## Soluble inorganic pyrophosphatase 6, chloroplastic (PPA6) in Arabidopsis thaliana [Q9LXC9]

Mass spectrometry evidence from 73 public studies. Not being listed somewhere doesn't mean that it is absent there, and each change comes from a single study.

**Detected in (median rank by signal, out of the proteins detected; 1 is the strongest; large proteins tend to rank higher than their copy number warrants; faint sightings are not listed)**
seedling	rank 230 of 3900 (20 studies, middle half 170 to 330)
whole plant	rank 270 of 4600 (5 studies, 140 to 720)
leaf	rank 190 of 2100 (17 studies, middle half 130 to 240)
shoot	rank 290 of 4100 (6 studies, 220 to 830)
leaf epidermis	rank 280 of 3700 (1 study)
seedling (Arabidopsis thaliana with Actinacidiphila cocklensis)	rank 230 of 2400 (1 study)
rosette	rank 250 of 2500 (5 studies, 160 to 940)
seedling (Arabidopsis thaliana with Actinacidiphila bryophytorum)	rank 250 of 2400 (1 study)
leaf epidermis (Arabidopsis thaliana with Fusarium graminearum)	rank 380 of 3600 (1 study)
cell suspension culture	rank 450 of 4800 (1 study)
root	rank 600 of 4800 (7 studies, 310 to 1100)
cultured cells	rank 740 of 3500 (3 studies, 560 to 1000)
mature pollen	rank 1200 of 3700 (1 study)
dry seed	rank 1200 of 2800 (1 study)
seed	rank 2200 of 7800 (1 study)

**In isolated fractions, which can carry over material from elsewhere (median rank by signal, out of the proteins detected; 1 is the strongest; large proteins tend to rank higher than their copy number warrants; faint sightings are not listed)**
leaf, soluble fraction	rank 74 of 2000 (2 studies, 57 to 92)
leaf apoplast, apoplastic fluid (Arabidopsis thaliana with Albugo laibachii)	rank 110 of 2000 (1 study)
leaf apoplast, apoplastic fluid	rank 130 of 1400 (2 studies, 100 to 160)
leaf, apoplastic fluid	rank 140 of 1300 (1 study)
leaf apoplast, apoplastic fluid (Arabidopsis thaliana with Albugo candida)	rank 180 of 2000 (1 study)
hypocotyl, cytosol	rank 320 of 2900 (1 study)
seedling, culture medium	rank 190 of 950 (2 studies, 41 to 350)
cell suspension culture, soluble fraction	rank 500 of 6000 (1 study)
leaf, chloroplasts	rank 240 of 1400 (1 study)
cotyledon, soluble fraction	rank 360 of 1800 (1 study)
leaf, membranes	rank 600 of 2600 (1 study)
seed, monosomes	rank 1400 of 6300 (1 study)

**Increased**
seeds of Arabidopsis thaliana Col-0 | 72 h vs 48 h after imbibition | 5.5x (n=3)
whole seedlings of Arabidopsis thaliana Col-0 grown 3 days in the dark | 24 h white light vs 0 h (etiolated) | 1.5x (n=3)
whole seedlings of Arabidopsis thaliana Col-0 grown 3 days in the dark | 72 h white light vs 0 h (etiolated) | 2.1x (n=3)
whole seedlings of Arabidopsis thaliana Col-0 grown 3 days in the dark | 96 h white light vs 0 h (etiolated) | 2.3x (n=3)
Arabidopsis thaliana cell suspension cultures | light-grown vs dark-grown | 1.7x (n=4)
Arabidopsis thaliana Col-0 plants | carbon starvation vs control with carbon | 1.5x (n=4)

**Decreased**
roots of Arabidopsis thaliana seedlings | G. diazotrophicus PAL5 volatiles (21 days) vs no volatiles | 2.7x (n=3)
seeds of Arabidopsis thaliana Col-0 | 48 h vs 26 h after imbibition | 2.4x (n=3)
rof1 rof2 double mutant Arabidopsis thaliana seedlings vs wild-type Arabidopsis thaliana seedlings | rof1 rof2 double mutant vs wild type, both at 22 °C | 1.5x (n=3)
6-day-old Arabidopsis thaliana Col-0 seedlings | lincomycin vs untreated, in Col-0 | 2.4x (n=3)
6-day-old Arabidopsis thaliana gun1-102 mutant seedlings | lincomycin vs untreated, in gun1-102 mutant | 2.3x (n=3)